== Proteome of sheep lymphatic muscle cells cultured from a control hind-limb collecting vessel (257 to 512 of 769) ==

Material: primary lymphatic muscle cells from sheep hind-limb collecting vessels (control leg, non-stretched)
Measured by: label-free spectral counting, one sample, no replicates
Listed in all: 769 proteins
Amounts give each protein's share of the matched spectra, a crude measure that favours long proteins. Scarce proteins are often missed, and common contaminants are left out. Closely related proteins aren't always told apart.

JEQ12_007726 (Isocitrate dehydrogenase) [A0A6P3EP92]: 0.088%; SEC23A (SEC23 homolog A, COPII coat complex component) [A0AC11BIC3]: 0.088%; RPS3A (Small ribosomal subunit protein eS1) [A0A836CWA6]: 0.088%; FKBP9 (FKBP prolyl isomerase 9) [A0AC11DA42]: 0.088%; PFKL (Phosphofructokinase, liver type) [A0AC11BK59]: 0.088%; STIP1 (Stress induced phosphoprotein 1) [A0AC11ELJ4]: 0.088%; SHMT2 (Serine hydroxymethyltransferase 2) [A0AC11AT16]: 0.083%; HNRNPAB (Heterogeneous nuclear ribonucleoprotein A/B) [A0A6P3E9H9]: 0.083%; RPS5 (Ribosomal protein S5) [A0AC11EAN8]: 0.083%; LOC114116333 (Uncharacterized protein) [A0AC11B6L2]: 0.083%; JEQ12_000901 (Protein S100) [A0A6P3DZN7]: 0.083%; JEQ12_008054 (Tryptophan--tRNA ligase, cytoplasmic) [A0A835ZYM2]: 0.083%; JEQ12_004998 (Carboxylic ester hydrolase) [A0A835ZVP3]: 0.083%.
JEQ12_009781 (Elongation factor 1-beta) [A0A6P7DWW1]: 0.083%; JEQ12_018838 (CCN family member 2) [A0A836D0U9]: 0.083%; JEQ12_005566 (AP-2 complex subunit alpha) [A0A835ZT98]: 0.083%; GOT2 (Glutamic-oxaloacetic transaminase 2) [A0AC11BLC2]: 0.083%; HNRNPU (Heterogeneous nuclear ribonucleoprotein U) [A0AC11AXX0]: 0.083%; JEQ12_012566 (Inactive C-alpha-formylglycine-generating enzyme 2) [A0A835ZQ62]: 0.083%; NEXN (Nexilin F-actin binding protein) [A0AC11C2V9]: 0.083%; JEQ12_019199 (N-myc downstream-regulated gene 1 protein) [A0A836A0Z7]: 0.083%; NME1 (NME/NM23 nucleoside diphosphate kinase 1) [A0AC11CRW5]: 0.083%; ANXA3 (Annexin A3) [A0AC11B6B5]: 0.083%; JEQ12_020208 (B-cell receptor-associated protein) [A0A835ZG35]: 0.077%; PCK2 (Phosphoenolpyruvate carboxykinase 2, mitochondrial) [A0AC11BEV0]: 0.077%; AARS1 (Alanyl-tRNA synthetase 1) [A0AC11BXM3]: 0.077%.
PARK7 (Parkinsonism associated deglycase) [A0AC11EVT1]: 0.077%; DDX31 (DEAD-box helicase 31) [A0AC11EKY0]: 0.077%; PRKCSH (PRKCSH beta subunit of glucosidase II) [A0AC11D1A6]: 0.077%; PSMD1 (Proteasome 26S subunit, non-ATPase 1) [A0AC11BKH8]: 0.077%; LOC101118433 (Uncharacterized protein) [A0AC11AQU4]: 0.077%; JEQ12_019477 (Polyadenylate-binding protein) [A0A6P7ECX8]: 0.077%; JEQ12_011836 (Cytosolic non-specific dipeptidase) [A0A835ZNK0]: 0.077%; CAND1 (Cullin associated and neddylation dissociated 1) [A0AC11B003]: 0.077%; CANX (Calnexin) [A0AC11DFG2]: 0.077%; JEQ12_009941 (Nucleolin) [A0A836AN40]: 0.077%; MYDGF (Myeloid derived growth factor) [A0AC11EV17]: 0.077%; PSMC6 (Proteasome 26S subunit, ATPase 6) [A0AC11EPH4]: 0.077%; PSMC3 (Proteasome 26S subunit, ATPase 3) [A0AC11BSH5]: 0.077%.
JEQ12_013760 (Serine/threonine-protein phosphatase) [A0A836A6S6]: 0.077%; JEQ12_000271 (Aldo-keto reductase family 1 member A1) [A0A836ANV4]: 0.072%; JEQ12_006043 (10 kDa heat shock protein, mitochondrial) [A0A836A170]: 0.072%; LGALS1 (Galectin-1) [P81184]: 0.072%; MAPK3 (Mitogen-activated protein kinase 3) [A0AC11BV88]: 0.072%; RPS14 (Ribosomal protein S14) [A0AC11BNQ7]: 0.072%; JEQ12_011620 (Uncharacterized protein) [A0A6P3EFT3]: 0.072%; ALDH1L2 (Aldehyde dehydrogenase 1 family member L2) [A0AC11BNV5]: 0.072%; CAVIN1 (Caveolae associated protein 1) [A0AC11E448]: 0.072%; YWHAH (Tyrosine 3-monooxygenase/tryptophan 5-monooxygenase activation protein eta) [A0AC11CMZ3]: 0.072%; JEQ12_004981 (72 kDa type IV collagenase) [A0A6P9FQM5]: 0.072%; JEQ12_004445 (Proteasome subunit alpha type) [A0A6P7ENQ4]: 0.072%; JEQ12_001131 (4-trimethylaminobutyraldehyde dehydrogenase) [A0A836D8J5]: 0.072%.
HK1 (Hexokinase 1) [A0AC11DNU0]: 0.072%; JEQ12_007840 (Electron transfer flavoprotein subunit alpha) [A0A6P3EMP3]: 0.072%; TUBB4B (Tubulin beta 4B class IVb) [A0AC11BR34]: 0.072%; A0A6P7ESN6 (Heat shock protein beta-6): 0.072%; RAC1 (Rac family small GTPase 1) [A0AC11B579]: 0.072%; DDX3X (DEAD-box helicase 3 X-linked) [A0AC11C401]: 0.072%; UGP2 (UDP-glucose pyrophosphorylase 2) [A0AC11AM38]: 0.072%; JEQ12_001653 (Translationally-controlled tumor protein) [A0A836AHT8]: 0.072%; HNRNPH1 (heterogeneous nuclear ribonucleoprotein H isoform X2) [A0A6P3TRT6]: 0.066%; JEQ12_000213 (peptidylprolyl isomerase) [A0A836AF82]: 0.066%; H1-2 (H1.2 linker histone, cluster member) [A0AC11B3Q2]: 0.066%; LOC101115083 (Uncharacterized protein) [A0AC11BCS5]: 0.066%; JEQ12_009917 (small monomeric GTPase) [A0A836D5W1]: 0.066%.
RPL27 (Uncharacterized protein) [A0AC11CCZ8]: 0.066%; TMED9 (Transmembrane p24 trafficking protein 9) [A0AC11BSR7]: 0.066%; NACA (Uncharacterized protein) [A0AC11EJM7]: 0.066%; AFP (Alpha fetoprotein) [A0AC11AZ74]: 0.066%; A0A6P3YPG0 (ADF-H domain-containing protein): 0.066%; LOC101110647 (Uncharacterized protein) [A0AC11EFS5]: 0.066%; JEQ12_015536 (Septin-7) [A0A836A550]: 0.066%; JEQ12_001273 (1,4-alpha-glucan-branching enzyme) [A0A836APQ4]: 0.066%; JEQ12_006880 (Hydroxymethylglutaryl-CoA synthase, cytoplasmic) [A0A836CU96]: 0.066%; USP5 (Ubiquitin specific peptidase 5) [A0AC11CHS4]: 0.066%; JEQ12_007723 (Aminopeptidase) [A0A835ZWQ5]: 0.066%; JEQ12_014779 (Uncharacterized protein) [A0A6P7DZ26]: 0.066%; PHB1 (Prohibitin 1) [A0AC11DDW0]: 0.066%.
VPS35 (VPS35 retromer complex component) [A0AC11AVT8]: 0.066%; LOC101114597 (Uncharacterized protein) [A0AC11CSY0]: 0.061%; PDCD6IP (Programmed cell death 6 interacting protein) [A0AC11CPC3]: 0.061%; JEQ12_012219 (Small ribosomal subunit protein uS5) [A0A6P7DHY8]: 0.061%; JEQ12_011171 (GB1/RHD3-type G domain-containing protein) [A0A835ZM39]: 0.061%; ALDH7A1 (Aldehyde dehydrogenase 7 family member A1) [A0AC11AWD2]: 0.061%; PRDX5 (Peroxiredoxin 5) [A0AC11B9Q9]: 0.061%; SLC3A2 (Solute carrier family 3 member 2) [A0AC11CAZ6]: 0.061%; NPEPPS (Aminopeptidase puromycin sensitive) [A0AC11C7S4]: 0.061%; CAT (Catalase) [A0AC11BJQ6]: 0.061%; GDI1 (GDP dissociation inhibitor 1) [A0AC11C6U4]: 0.061%; JEQ12_009209 (40S ribosomal protein S6) [A0A6P3E9D6]: 0.061%; JEQ12_010274 (Small ribosomal subunit protein eS10) [A0A835ZY57]: 0.061%.
UGDH (UDP-glucose 6-dehydrogenase) [A0AC11CI39]: 0.061%; JEQ12_009537 (La ribonucleoprotein) [A0A836ANE6]: 0.061%; JEQ12_000732 (D-3-phosphoglycerate dehydrogenase) [A0A836ADV9]: 0.061%; ATP6V1B2 (ATPase H+ transporting V1 subunit B2) [A0AC11ANH9]: 0.061%; JEQ12_017562 (Protein transport protein Sec31A) [A0A836D2D5]: 0.061%; JEQ12_016840 (Matrin-3) [A0A6P3TSH3]: 0.061%; JEQ12_017115 (Calpastatin) [A0A836AGA6]: 0.061%; JEQ12_001747 (Large ribosomal subunit protein eL30) [A0A836A0U0]: 0.061%; JEQ12_002286 (Transmembrane 9 superfamily member) [A0A6P3E9H8]: 0.061%; PHB2 (Prohibitin 2) [A0AC11CZN2]: 0.061%; GLUD1 (Glutamate dehydrogenase 1) [A0AC11CRH7]: 0.061%; JEQ12_012711 (Actin-related protein 2/3 complex subunit) [A0A6P3YP95]: 0.061%; A0A836AM90 (Small ribosomal subunit protein eS7): 0.061%.
CAV1 (Caveolin-1) [Q6B3Y2]: 0.055%; MRC2 (Mannose receptor C-type 2) [A0AC11D8H2]: 0.055%; BAX (BCL2 associated X, apoptosis regulator) [A0AC11C6X1]: 0.055%; SRSF1 (Serine and arginine rich splicing factor 1) [A0AC11CDS8]: 0.055%; JEQ12_014245 (Cysteine and glycine-rich protein 2) [A0A836AKQ7]: 0.055%; AP2M1 (Uncharacterized protein) [A0AC11AY05]: 0.055%; LRRC59 (Leucine rich repeat containing 59) [A0AC11DUR3]: 0.055%; JEQ12_014423 (Protein Wnt) [A0A836AGZ5]: 0.055%; A0A835ZWZ5 (Bromodomain adjacent to zinc finger domain protein 1A): 0.055%; JEQ12_017558 (Heterogeneous nuclear ribonucleoprotein D-like) [A0A836AFX7]: 0.055%; JEQ12_020189 (LEM domain-containing protein) [A0A835ZIP8]: 0.055%; JEQ12_012378 (Serine/threonine-protein kinase SMG1) [A0A835ZMK3]: 0.055%; JEQ12_001161 (ATP synthase peripheral stalk subunit OSCP, mitochondrial) [A0A836D8K3]: 0.055%.
JEQ12_000852 (Protein S100-A11) [A0A836AE43]: 0.055%; PDLIM5 (PDZ and LIM domain 5) [A0AC11C9Y5]: 0.055%; JEQ12_007582 (Tricarboxylate transport protein, mitochondrial) [A0A6P7D1A0]: 0.055%; ANXA7 (Annexin A7) [A0AC11CAN2]: 0.055%; JEQ12_004318 (ATP-dependent 6-phosphofructokinase) [A0A836CWG4]: 0.055%; RPL7A (Ribosomal protein L7a) [A0AC11EDA6]: 0.055%; JEQ12_008556 (Protein SEC13 homolog) [A0A6P3ECE9]: 0.055%; JEQ12_011412 (Transaldolase) [A0A6P7DAS7]: 0.055%; JEQ12_012031 (3-ketoacyl-CoA thiolase, mitochondrial) [A0A835ZP72]: 0.055%; JEQ12_001498 (LIM zinc-binding domain-containing protein) [A0A836APY9]: 0.055%; A0A835ZM06 (Sidoreflexin): 0.05%; JEQ12_002743 (Voltage-gated delayed rectifier potassium channel KCNH4) [A0A835ZWJ0]: 0.05%; PDLIM7 (PDZ and LIM domain 7) [A0AC11EH07]: 0.05%.
JEQ12_006040 (Phosphatidylinositol 4-phosphate 3-kinase C2 domain-containing subunit alpha) [A0A835ZZL8]: 0.05%; JEQ12_004195 (Cubilin) [A0A836A572]: 0.05%; JEQ12_001447 (Transferrin receptor protein 1) [A0A836D7H4]: 0.05%; PSMA5 (Proteasome 20S subunit alpha 5) [A0AC11B0X2]: 0.05%; CORO1C (Coronin 1C) [A0AC11B4K7]: 0.05%; RPL9 (Uncharacterized protein) [A0AC11CI43]: 0.05%; PLOD3 (Procollagen-lysine,2-oxoglutarate 5-dioxygenase 3) [A0AC11CMN8]: 0.05%; ARL6IP5 (ADP ribosylation factor like GTPase 6 interacting protein 5) [A0AC11EFW8]: 0.05%; JEQ12_005742 (Small ribosomal subunit protein uS4) [A0A836CZP9]: 0.05%; ARPC3 (Actin related protein 2/3 complex subunit 3) [A0AC11E4L0]: 0.05%; PTGES3 (Uncharacterized protein) [A0AC11D429]: 0.05%; RPL18 (Ribosomal protein L18) [A0AC11C3I0]: 0.05%; VASP (Vasodilator stimulated phosphoprotein) [A0AC11B9K8]: 0.05%.
COTL1 (Coactosin like F-actin binding protein 1) [A0AC11B638]: 0.05%; LOC101102204 (Uncharacterized protein) [A0AC11AYI6]: 0.05%; A0A6P7ENC8 (Astrocytic phosphoprotein PEA-15): 0.05%; JEQ12_020134 (SH3 domain-binding glutamic acid-rich-like protein) [A0A6P3EN38]: 0.05%; JEQ12_019754 (Eukaryotic translation initiation factor 2 subunit 3) [A0A835ZHZ5]: 0.05%; A0A835ZUU9 (Dipeptidyl peptidase 3): 0.05%; JEQ12_000836 (Methanethiol oxidase) [A0A836AG80]: 0.05%; HNRNPL (Heterogeneous nuclear ribonucleoprotein L) [A0AC11CI76]: 0.05%; ACAT1 (Acetyl-CoA acetyltransferase 1) [A0AC11ET03]: 0.05%; MYADM (Uncharacterized protein) [A0AC11DUJ9]: 0.05%; RPL8 (Ribosomal protein L8) [A0AC11DPB7]: 0.05%; DDOST (Dolichyl-diphosphooligosaccharide--protein glycosyltransferase non-catalytic subunit) [A0AC11CHD1]: 0.05%; JEQ12_001539 (26S proteasome non-ATPase regulatory subunit 2) [A0A6P3E826]: 0.05%.
ARCN1 (Archain 1) [A0AC11BFR9]: 0.05%; TUFM (Tu translation elongation factor, mitochondrial) [A0AC11CQ62]: 0.05%; JEQ12_013660 (ATP-dependent RNA helicase) [A0A836AJW8]: 0.05%; JEQ12_008844 (Isoleucine--tRNA ligase, cytoplasmic) [A0A6P3T845]: 0.05%; RAB11B (RAB11B, member RAS oncogene family) [A0AC11BPW8]: 0.05%; ACOT9 (Acyl-CoA thioesterase 9) [A0AC11CEX8]: 0.05%; EIF4G1 (Eukaryotic translation initiation factor 4 gamma 1) [A0AC11ASB1]: 0.05%; JEQ12_006056 (Proteasome subunit alpha type-1) [A0A835ZT31]: 0.05%; JEQ12_015697 (Calumenin) [A0A836D6H4]: 0.05%; JEQ12_010515 (Spliceosome RNA helicase DDX39B) [A0A835ZP30]: 0.05%; JEQ12_007709 (Hyaluronan and proteoglycan link protein 3) [A0A835ZXX5]: 0.05%; JEQ12_016438 (60S ribosomal protein L36) [A0A836A5Z1]: 0.044%; RPLP1 (Ribosomal protein lateral stalk subunit P1) [A0AC11D619]: 0.044%.
DCN (Decorin) [Q9TTE2]: 0.044%; SYPL1 (Synaptophysin like 1) [A0AC11ES67]: 0.044%; GBA1 (Glucosylceramidase beta 1) [A0AC11DJX4]: 0.044%; SLC44A1 (Solute carrier family 44 member 1) [A0AC11AR26]: 0.044%; A0A835ZXJ7 (GTP-binding nuclear protein Ran): 0.044%; SPTAN1 (Spectrin alpha, non-erythrocytic 1) [A0AC11B4H6]: 0.044%; SUB1 (Uncharacterized protein) [A0AC11DVX4]: 0.044%; LRPAP1 (Uncharacterized protein) [A0AC11C621]: 0.044%; PLOD2 (Procollagen-lysine,2-oxoglutarate 5-dioxygenase 2) [A0AC11B744]: 0.044%; JEQ12_001910 (Collagen alpha-2(VI) chain) [A0A836D8W5]: 0.044%; JEQ12_014113 (Dynactin subunit 1) [A0A836D4S0]: 0.044%; JEQ12_011796 (Enoyl-CoA hydratase, mitochondrial) [A0A6P7DD85]: 0.044%; PDLIM4 (PDZ and LIM domain 4) [A0AC11AMR4]: 0.044%.
JEQ12_008214 (Large ribosomal subunit protein eL14) [A0A836CSP5]: 0.044%; EEF1D (Elongation factor 1-delta) [Q717R8]: 0.044%; CAPZA2 (Capping actin protein of muscle Z-line subunit alpha 2) [A0AC11CWR3]: 0.044%; JEQ12_003934 (RNA helicase) [A0A836CYN6]: 0.044%; ERP29 (Endoplasmic reticulum protein 29) [A0AC11DXP0]: 0.044%; JEQ12_000568 (Calponin) [A0A6P3E5D4]: 0.044%; ANXA11 (Annexin A11) [A0AC11CQZ6]: 0.044%; JEQ12_016286 (Ribosomal protein L15) [A0A836D1K7]: 0.044%; A0A6P3E4I2 (Hsp90 co-chaperone Cdc37): 0.044%; GJA1 (Gap junction protein alpha 1) [A0AC11DBT1]: 0.044%; MANF (Mesencephalic astrocyte derived neurotrophic factor) [A0AC11CQC6]: 0.044%; A0A836A109 (Platelet-activating factor acetylhydrolase IB subunit alpha2): 0.044%; PSMA6 (Proteasome 20S subunit alpha 6) [A0AC11B447]: 0.044%.
RPS15 (Uncharacterized protein) [A0AC11BXI7]: 0.044%; DDB1 (Damage specific DNA binding protein 1) [A0AC11DTL6]: 0.044%; DCTN2 (Dynactin subunit 2) [A0AC11DWI2]: 0.044%; JEQ12_005372 (Small ribosomal subunit protein eS19) [A0A836A281]: 0.039%; JEQ12_005915 (Acetyltransferase component of pyruvate dehydrogenase complex) [A0A836CXX2]: 0.039%; JEQ12_008269 (Actin-related protein 2/3 complex subunit 4) [A0A835ZZK3]: 0.039%; COX2 (Cytochrome c oxidase subunit 2) [A0A7G9UI94]: 0.039%; JEQ12_004006 (Membrane cofactor protein) [A0A835ZX79]: 0.039%; JEQ12_004306 (NADP-dependent oxidoreductase domain-containing protein) [A0A835ZUJ2]: 0.039%; JEQ12_011370 (Tetraspanin) [A0A835ZU82]: 0.039%; JEQ12_013407 (Surfeit locus protein 4) [A0A6P7DT22]: 0.039%; ACSF2 (Acyl-CoA synthetase family member 2) [A0AC11BML3]: 0.039%; JEQ12_010650 (Uncharacterized protein) [A0A6P3T3X5]: 0.039%.
REEP5 (Receptor accessory protein 5) [A0AC11BSB7]: 0.039%; PSMB4 (Proteasome 20S subunit beta 4) [A0AC11BZ10]: 0.039%; PSMB3 (Proteasome 20S subunit beta 3) [A0AC11C646]: 0.039%; G3BP1 (G3BP stress granule assembly factor 1) [A0AC11EPC4]: 0.039%; FDPS (Farnesyl diphosphate synthase) [A0AC11BIE0]: 0.039%; POR (Cytochrome p450 oxidoreductase) [A0AC11CHD9]: 0.039%; HNRNPD (Heterogeneous nuclear ribonucleoprotein D) [A0AC11BCP3]: 0.039%; ATIC (5-aminoimidazole-4-carboxamide ribonucleotide formyltransferase/IMP cyclohydrolase) [A0AC11CLN4]: 0.039%; NARS1 (Asparaginyl-tRNA synthetase 1) [A0AC11CI96]: 0.039%; QARS1 (Glutaminyl-tRNA synthetase 1) [A0AC11CCR1]: 0.039%; A0A6P3E495 (Myotrophin): 0.039%; JEQ12_003306 (26S proteasome non-ATPase regulatory subunit 11) [A0A6P3YL05]: 0.039%; GSTM3 (Glutathione S-transferase mu 3) [A0AC11B7L1]: 0.039%.
DBN1 (Drebrin 1) [A0AC11BPA1]: 0.039%; JEQ12_017346 (Uncharacterized protein) [A0A6P3YJM8]: 0.039%; SDHA (Succinate dehydrogenase complex flavoprotein subunit A) [A0AC11EMC2]: 0.039%; ESD (Esterase D) [A0AC11CV93]: 0.039%; PDHB (Pyruvate dehydrogenase E1 subunit beta) [A0AC11CP19]: 0.039%; PSMB5 (Proteasome 20S subunit beta 5) [A0AC11C0C2]: 0.039%; RARS1 (Arginyl-tRNA synthetase 1) [A0AC11BUE9]: 0.039%; DDAH1 (Dimethylarginine dimethylaminohydrolase 1) [A0AC11AP60]: 0.039%; JEQ12_014746 (Thioredoxin reductase 1, cytoplasmic) [A0A836D836]: 0.039%; JEQ12_017431 (Bifunctional phosphoribosylaminoimidazole carboxylase/phosphoribosylaminoimidazole succinocarboxamide synthetase) [A0A836A221]: 0.039%; JEQ12_013955 (Spectrin beta chain) [A0A6P3YKN4]: 0.039%; JEQ12_016723 (Basigin) [A0A6P3EDY8]: 0.039%; NONO (Non-POU domain containing octamer binding) [A0AC11CKA3]: 0.039%.
LOC101105383 (Uncharacterized protein) [A0AC11B6M7]: 0.039%; LOC114109518 (Ribosomal protein L37a) [A0AC11CEB6]: 0.039%; JEQ12_004156 (Enhancer of rudimentary homolog) [A0A835ZUC5]: 0.039%; MPZL1 (Myelin protein zero like 1) [A0AC11ARR4]: 0.039%; PAFAH1B3 (Platelet activating factor acetylhydrolase 1b catalytic subunit 3) [A0AC11CZS4]: 0.039%; SSR1 (Signal sequence receptor subunit 1) [A0AC11D3S7]: 0.039%; JEQ12_015648 (Proteasome subunit alpha type) [A0A836AIB6]: 0.039%; LOC121818183 (Uncharacterized protein) [A0AC11C3K8]: 0.033%; PSME2 (Proteasome activator subunit 2) [A0AC11BD60]: 0.033%; JEQ12_015137 (Activating signal cointegrator 1 complex subunit 3) [A0A836D4V2]: 0.033%; JEQ12_019257 (Large ribosomal subunit protein uL13) [A0A836CZ42]: 0.033%; PSMA3 (Proteasome 20S subunit alpha 3) [A0AC11C7Z8]: 0.033%; JEQ12_001459 (non-specific serine/threonine protein kinase) [A0A836AQB9]: 0.033%.
FH (Fumarate hydratase, mitochondrial) [C5IWV1]: 0.033%; ATP6V1G1 (Uncharacterized protein) [A0AC11ETX9]: 0.033%; CMPK1 (Cytidine/uridine monophosphate kinase 1) [A0AC11ERM9]: 0.033%; SCP2 (Sterol carrier protein 2) [A0AC11D1M2]: 0.033%; TXNL1 (Thioredoxin like 1) [A0AC11CU40]: 0.033%; GOT1 (Glutamic-oxaloacetic transaminase 1) [A0AC11CHE6]: 0.033%; LAMP2 (Lysosomal associated membrane protein 2) [A0AC11CDY9]: 0.033%; JEQ12_016907 (Glucosamine-6-phosphate isomerase) [A0A836AD51]: 0.033%; PSMB1 (Proteasome 20S subunit beta 1) [A0AC11D8Q6]: 0.033%.